== GGP1 – Gamma-glutamyl peptidase 1, Arabidopsis thaliana [Q9M0A7] ==

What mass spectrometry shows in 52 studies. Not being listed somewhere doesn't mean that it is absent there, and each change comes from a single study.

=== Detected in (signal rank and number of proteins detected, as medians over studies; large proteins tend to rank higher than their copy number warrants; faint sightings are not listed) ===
* leaf epidermis  no. 360 of 3700 (1 study)
* leaf epidermis (Arabidopsis thaliana with Fusarium graminearum)  no. 380 of 3600 (1 study)
* root  no. 560 of 5700 (6 studies, 330 to 970)
* rosette  no. 750 of 3100 (4 studies, 470 to 950)
* shoot  no. 920 of 4400 (5 studies, 270 to 1300)
* leaf  no. 820 of 2700 (12 studies, middle half 650 to 980)
* whole plant  no. 1100 of 4600 (5 studies, 410 to 2300)
* seedling  no. 1100 of 3800 (17 studies, middle half 740 to 1800)
* seedling (Arabidopsis thaliana with Actinacidiphila bryophytorum)  no. 870 of 2400 (1 study)
* seedling (Arabidopsis thaliana with Actinacidiphila cocklensis)  no. 900 of 2400 (1 study)
* seed  no. 2500 of 7800 (1 study)

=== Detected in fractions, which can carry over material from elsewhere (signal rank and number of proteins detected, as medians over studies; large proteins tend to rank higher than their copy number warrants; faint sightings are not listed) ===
* hypocotyl, cytosol  no. 310 of 2900 (1 study)

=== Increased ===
* chromatin-enriched fraction of 5-day-old etiolated Arabidopsis thaliana Col-0 seedling shoots; low phosphate with jasmonic acid vs control medium: quantified only in WT low Pi+JA (n=3)
* roots of Arabidopsis thaliana seedlings; G. diazotrophicus PAL5 volatiles (21 days) vs no volatiles: 2.9x (n=3)
* 10-day-old Arabidopsis thaliana Col-0 seedlings grown in liquid culture; flg22 (3 h) vs untreated: 2.2x (n=4)
* 10-day-old Arabidopsis thaliana Col-0 seedlings grown in liquid culture; flg22 (16 h) vs untreated: 2.1x (n=3)
* 12-day-old Arabidopsis thaliana seedlings; snap33-1 mutant vs wild type: 1.6x (n=3)

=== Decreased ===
* seedlings of Arabidopsis thaliana Col-0; gun1-101 clpc1 double mutant (20 days) vs wild type (11 days): 1.8x (n=3)

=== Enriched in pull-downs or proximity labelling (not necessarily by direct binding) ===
* anti-GFP pull-downs from three-week-old Arabidopsis thaliana plants; SWP73B-YFP pull-down vs YFP-only control: 4x (n=6)
* anti-GFP pull-downs from three-week-old Arabidopsis thaliana plants; SWP73A-YFP pull-down vs YFP-only control: 4.1x (n=6)
* anti-GFP pull-downs from three-week-old Arabidopsis thaliana plants; SWI3D-YFP pull-down vs YFP-only control: 2.5x (n=3)

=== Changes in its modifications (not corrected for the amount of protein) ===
* K214 ubiquitination (K-ε-GG) (Q9M0A7): 10-day-old Arabidopsis thaliana seedlings; dexamethasone (10 µM, 6 h, VND7 induction) vs mock, in VND7-VP16-GR line: 4.4x lower (n=4)